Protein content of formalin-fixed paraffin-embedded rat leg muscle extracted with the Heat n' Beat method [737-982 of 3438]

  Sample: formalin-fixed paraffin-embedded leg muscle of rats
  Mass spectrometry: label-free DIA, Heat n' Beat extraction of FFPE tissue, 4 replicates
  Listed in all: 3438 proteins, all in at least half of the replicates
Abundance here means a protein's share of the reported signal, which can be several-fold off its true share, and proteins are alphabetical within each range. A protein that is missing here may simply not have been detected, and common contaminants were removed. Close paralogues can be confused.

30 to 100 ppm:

| gene name | name |
| --- | --- |
| AABR07021573.2 | Uncharacterized protein |
| Aco1 | Aconitase 1 |
| Acot1 | Acyl-coenzyme A thioesterase 1 |
| Acot2 | Acyl-coenzyme A thioesterase 2, mitochondrial |
| Actr1a | Alpha-centractin |
| Actr3 | Actin-related protein 3 |
| Adh5 | Alcohol dehydrogenase class-3 |
| Aimp1 |  |
| Ak2 | Adenylate kinase 2, mitochondrial |
| Ak3 | GTP:AMP phosphotransferase AK3, mitochondrial |
| Ank2 |  |
| Ankrd2 | Ankyrin repeat domain 2 |
| Anp32b | Acidic leucine-rich nuclear phosphoprotein 32 family member B |
| Anxa11 | Annexin |
| Anxa4 | Annexin |
| Ap1b1 | AP complex subunit beta |
| Arf1 | ADP-ribosylation factor 1 |
| Arf4 | ADP-ribosylation factor 4 |
| Atox1 | Copper transport protein ATOX1 |
| Atp6v1a | V-type proton ATPase catalytic subunit A |
| Atp6v1b2 | V-type proton ATPase subunit B, brain isoform |
| Auh | Methylglutaconyl-CoA hydratase, mitochondrial |
| Bag3 |  |
| Bckdha | 2-oxoisovalerate dehydrogenase subunit alpha, mitochondrial |
| Blvra | Biliverdin reductase A |
| C1qbp | Complement component 1 Q subcomponent-binding protein, mitochondrial |
| Ca2 | Carbonic anhydrase 2 |
| Calu | Calumenin |
| Camk2a | Calcium/calmodulin-dependent protein kinase II alpha |
| Cand2 | Cullin-associated NEDD8-dissociated protein 2 |
| Capg | Macrophage-capping protein |
| Capn1 | Calpain-1 catalytic subunit |
| Carnmt1 | Carnosine N-methyltransferase |
| Cavin4 | Caveolae-associated protein 4 |
| Cbr1 | Carbonyl reductase [NADPH] 1 |
| Cdc42 | Cell division control protein 42 homolog |
| Ces1c | Carboxylesterase 1C |
| Cgn | Cingulin |
| Ckap4 | Cytoskeleton-associated protein 4 |
| Clic4 | Chloride intracellular channel protein |
| Cmpk1 | UMP-CMP kinase |
| Cmya5 |  |
| Cndp2 | Cytosolic non-specific dipeptidase |
| Cnn1 | Calponin-1 |
| Cnpy2 |  |
| Copb1 | Coatomer subunit beta |
| Copb2 | Coatomer subunit beta' |
| Cops3 | COP9 signalosome complex subunit 3 |
| Cops4 | COP9 signalosome complex subunit 4 |
| Cops8 | COP9 signalosome complex subunit 8 |
| Coq3 | Ubiquinone biosynthesis O-methyltransferase, mitochondrial |
| Cotl1 | Coactosin-like protein |
| Cox7a2 | Cytochrome c oxidase subunit 7A2, mitochondrial |
| Cp | Ceruloplasmin |
| Cpped1 | Serine/threonine-protein phosphatase CPPED1 |
| Cpt2 | Carnitine O-palmitoyltransferase 2, mitochondrial |
| Crat | Carnitine O-acetyltransferase |
| Crip1 | Cysteine-rich protein 1 |
| Crp | C-reactive protein |
| Crybg3 | Crystallin beta-gamma domain containing 3 |
| Cstb | Cystatin-B |
| Ctps2 | CTP synthase 2 |
| Ctsb | Cathepsin B |
| Ctsd | Cathepsin D |
| Cyb5a | Cytochrome b5 |
| Cyb5r1 | NADH-cytochrome b5 reductase 1 |
| Dag1 | Dystroglycan 1 |
| Dars1 | Aspartate--tRNA ligase, cytoplasmic |
| Dctn2 | Dynactin subunit 2 |
| Ddah1 | N(G),N(G)-dimethylarginine dimethylaminohydrolase 1 |
| Ddx1 | ATP-dependent RNA helicase DDX1 |
| Dhx30 | ATP-dependent RNA helicase DHX30 |
| Dnaja2 | DnaJ homolog subfamily A member 2 |
| Dpp7 | Dipeptidyl peptidase 2 |
| Dync1i2 |  |
| Dynlrb1 | Dynein light chain roadblock-type 1 |
| Ecm1 | Extracellular matrix protein 1 |
| Ecpas | Proteasome adapter and scaffold protein ECM29 |
| Eif1 | Eukaryotic translation initiation factor 1, pseudogene 8 |
| Eif2s3 | Eukaryotic translation initiation factor 2 subunit 3, X-linked |
| Eif3d | Eukaryotic translation initiation factor 3 subunit D |
| Eif3j | Eukaryotic translation initiation factor 3 subunit J |
| Eif4a2 | Eukaryotic initiation factor 4A-II |
| Elavl1 | ELAV-like protein 1 |
| Emc8 | ER membrane protein complex subunit 8 |
| Eno2 | Gamma-enolase |
| Epb42 |  |
| Epdr1 | Mammalian ependymin-related protein 1 |
| Epn1 | Epsin-1 |
| Esd | S-formylglutathione hydrolase |
| Fabp5 | Fatty acid-binding protein 5 |
| Fga | Fibrinogen alpha chain |
| Fgg | Fibrinogen gamma chain |
| Fkbp5 |  |
| Flnb | Filamin B |
| Fus | Fus RNA binding protein |
| G3bp1 | Ras GTPase-activating protein-binding protein 1 |
| Gbe1 | 1,4-alpha-glucan branching enzyme |
| Glrx3 | Glutaredoxin-3 |
| Gnl2 | Nucleolar GTP-binding protein 2 |
| Gpd1l | Glycerol-3-phosphate dehydrogenase [NAD(+)] |
| Gpx3 | Glutathione peroxidase 3 |
| Gsta3 | Glutathione S-transferase alpha-3 |
| Gstm1 | Glutathione S-transferase Mu 1 |
| Gstm7 | Glutathione S-transferase Mu 7 |
| H3-3b | Histone H3.3 |
| Hdlbp |  |
| Hibadh | 3-hydroxyisobutyrate dehydrogenase, mitochondrial |
| Hnrnph1 | Heterogeneous nuclear ribonucleoprotein H2 |
| Hnrnpul2 | Heterogeneous nuclear ribonucleoprotein U-like 2 |
| Hrasl1 | small monomeric GTPase |
| Hspb8 | Heat shock protein beta-8 |
| Igg-2a | Ig gamma-2A chain C region |
| Igh-1a | Ig gamma-2B chain C region |
| Impa1 | Inositol-1-monophosphatase |
| Ipo5 | Importin 5 |
| Iqgap1 |  |
| Itih3 | Inter-alpha-trypsin inhibitor heavy chain H3 |
| Kars1 | Lysine--tRNA ligase |
| Kctd12 | Potassium channel tetramerization domain containing 12 |
| Kgd4 | Alpha-ketoglutarate dehydrogenase subunit 4 |
| Klhl31 | Kelch-like protein 31 |
| Ktn1 | Kinectin 1 |
| Lama4 | Laminin subunit alpha-4 |
| Lama5 | Laminin subunit alpha-5 |
| Lamc3 | Laminin subunit gamma 3 |
| Lap3 | Cytosol aminopeptidase |
| Letm1 | Mitochondrial proton/calcium exchanger protein |
| LOC102548506 |  |
| Lrpprc | Leucine-rich PPR motif-containing protein, mitochondrial |
| Lta4h | Leukotriene A-4 hydrolase |
| Lypla1 | Acyl-protein thioesterase 1 |
| Mapk1 | Mitogen-activated protein kinase 1 |
| Me1 | Malic enzyme |
| Mtch2 | Mitochondrial carrier homolog 2 |
| Mthfd1 | C-1-tetrahydrofolate synthase, cytoplasmic |
| Mug6 | C3 and PZP-like, alpha-2-macroglobulin domain containing 8 |
| Mvp | Major vault protein |
| Myh9 |  |
| Mylk | Myosin light chain kinase, smooth muscle |
| Myo1c | Unconventional myosin-Ic |
| Nap1l4 | Nucleosome assembly protein 1-like 4 |
| Napa | Alpha-soluble NSF attachment protein |
| Ndufa12 | NADH dehydrogenase [ubiquinone] 1 alpha subcomplex subunit 12 |
| Ndufa5 | NADH dehydrogenase [ubiquinone] 1 alpha subcomplex subunit 5 |
| Ndufa6 | NADH dehydrogenase [ubiquinone] 1 alpha subcomplex subunit 6 |
| Ndufa9 | NADH dehydrogenase [ubiquinone] 1 alpha subcomplex subunit 9, mitochondrial |
| Ndufb4 | NADH dehydrogenase [ubiquinone] 1 beta subcomplex subunit 4 |
| Ndufb6 | NADH dehydrogenase [ubiquinone] 1 beta subcomplex subunit 6 |
| Ndufb7 | NADH dehydrogenase [ubiquinone] 1 beta subcomplex subunit 7 |
| Ndufs7 |  |
| Nono | Non-POU domain-containing octamer-binding protein |
| Npm1 | Nucleophosmin |
| Nptn | Neuroplastin |
| Nsfl1c | NSFL1 cofactor p47 |
| Oxct1 | Succinyl-CoA:3-ketoacid coenzyme A transferase 1, mitochondrial |
| Pabpc6 | Polyadenylate-binding protein |
| Padi2 | Protein-arginine deiminase type-2 |
| Pc |  |
| Pcbp2 | Poly(rC) binding protein 2 |
| Pcca | Propionyl-CoA carboxylase alpha chain, mitochondrial |
| Pccb |  |
| Pcolce | Pcolce protein |
| Pdhx | Dihydrolipoamide acetyltransferase component of pyruvate dehydrogenase complex |
| Pfdn2 | Prefoldin subunit 2 |
| Pgls | 6-phosphogluconolactonase |
| Plg | Plasminogen |
| Plin4 | Perilipin 4 |
| Pm20d2 | Xaa-Arg dipeptidase |
| Ppp4r1 | Serine/threonine-protein phosphatase 4 regulatory subunit 1 |
| Prkar2a | cAMP-dependent protein kinase type II-alpha regulatory subunit |
| Prkcsh | Glucosidase 2 subunit beta |
| Psap | Prosaposin |
| Psma8 | Proteasome subunit alpha type |
| Psmb7 | Proteasome subunit beta type-7 |
| Psmc3 |  |
| Psmc6 | 26S proteasome regulatory subunit 10B |
| Psmd1 | 26S proteasome non-ATPase regulatory subunit 1 |
| Psmd11 | 26S proteasome non-ATPase regulatory subunit 11 |
| Psmd12 | 26S proteasome non-ATPase regulatory subunit 12 |
| Psmd13 | 26S proteasome non-ATPase regulatory subunit 13 |
| Psmd14 | Proteasome (Prosome, macropain) 26S subunit, non-ATPase, 14 |
| Psmd2 | 26S proteasome non-ATPase regulatory subunit 2 |
| Psmd8 | 26S proteasome non-ATPase regulatory subunit 8 |
| Psmd9 | 26S proteasome non-ATPase regulatory subunit 9 |
| Psme1 | Proteasome activator complex subunit 1 |
| Psme2 | Proteasome activator complex subunit 2 |
| Ptges3 | Prostaglandin E synthase 3 |
| Ptgr2 | Prostaglandin reductase 2 |
| Pycr3 |  |
| Qars1 | Glutamine--tRNA ligase |
| Rab2a | small monomeric GTPase |
| Rab5c | small monomeric GTPase |
| Rars1 | Arginine--tRNA ligase, cytoplasmic |
| Rbmxrtl | RNA-binding motif protein, X chromosome retrogene-like |
| Rcn3 | Reticulocalbin-3 |
| Ripor2 | Rho family-interacting cell polarization regulator 2 |
| Rpl29 | Large ribosomal subunit protein eL29 |
| Rpl3l | 60S ribosomal protein L3-like |
| Rps29 | Small ribosomal subunit protein uS14 |
| Rrbp1 |  |
| RT1-A2 |  |
| RT1-Bb | Rano class II histocompatibility antigen, B-1 beta chain |
| S100a10 | Protein S100-A10 |
| Sar1a |  |
| Sars1 | Serine--tRNA ligase, cytoplasmic |
| Septin7 | Septin |
| Sh3bgrl3 | SH3 domain-binding glutamic acid-rich-like protein 3 |
| Shmt2 | Serine hydroxymethyltransferase |
| Slc25a13 | Electrogenic aspartate/glutamate antiporter SLC25A13, mitochondrial |
| Slc3a1 | Amino acid transporter heavy chain SLC3A1 |
| Sncg | Synuclein, gamma |
| Snd1 | Staphylococcal nuclease domain-containing protein 1 |
| Snrpd3 |  |
| Sp100 | SP100 nuclear antigen |
| Speg | Striated muscle-specific serine/threonine-protein kinase |
| Sptb | Spectrin beta chain |
| Srsf1 | Serine/arginine-rich splicing factor 1 |
| Srsf7 | Serine and arginine rich splicing factor 7 |
| Stbd1 | Starch-binding domain-containing protein 1 |
| Stim1 | Stromal interaction molecule 1 |
| Stub1 | E3 ubiquitin-protein ligase CHIP |
| Sumo2 | Small ubiquitin-related modifier 2 |
| Syncrip | Heterogeneous nuclear ribonucleoprotein Q |
| Taldo1 | Transaldolase |
| Tecr |  |
| Tgfbi | Transforming growth factor-beta-induced protein ig-h3 |
| Timm50 | Mitochondrial import inner membrane translocase subunit TIM50 |
| Tmed10 | Transmembrane emp24 domain-containing protein 10 |
| Tmed2 | Transmembrane emp24 domain-containing protein 2 |
| Tmed9 | Transmembrane emp24 domain-containing protein 9 |
| Tmem184a | Transmembrane protein 184A |
| Tmod1 | Tropomodulin-1 |
| Tpm2 |  |
| Tpp2 |  |
| Tst | Thiosulfate sulfurtransferase |
| Ube2d2b | Ubiquitin-conjugating enzyme E2 D2B |
| Ube2m | Charged multivesicular body protein 2A |
| Ubqln4 | Ubiquilin-4 |
| Ufm1 | Ubiquitin-fold modifier 1 |
| Unc45b | Protein unc-45 homolog B |
| Uqcrq | Cytochrome b-c1 complex subunit 8 |
| Uso1 | General vesicular transport factor p115 |
| Usp5 | Ubiquitin carboxyl-terminal hydrolase |
| Vps26a | VPS26 retromer complex component A |
| Xdh | Xanthine dehydrogenase/oxidase |